CHLRE_11g468359v5, Pherophorin domain-containing protein in Chlamydomonas reinhardtii

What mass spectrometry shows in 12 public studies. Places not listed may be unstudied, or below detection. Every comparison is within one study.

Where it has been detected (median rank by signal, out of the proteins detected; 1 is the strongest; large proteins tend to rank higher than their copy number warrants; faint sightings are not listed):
cultured cells: no. 1300 of 2700 (9 studies, middle half 1000 to 1400)

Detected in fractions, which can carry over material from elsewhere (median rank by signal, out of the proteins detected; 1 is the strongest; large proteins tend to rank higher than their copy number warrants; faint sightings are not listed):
cultured cells, extracellular vesicles: no. 47 of 1400 (1 study)
cilia: no. 270 of 1100 (1 study)
cultured cells, thylakoids: no. 610 of 2200 (1 study)

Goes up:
very low CO2 (24 h) vs high CO2, in wild type [Chlamydomonas reinhardtii CC-4349 cells grown photoautotrophically]: 1.6× (n=6)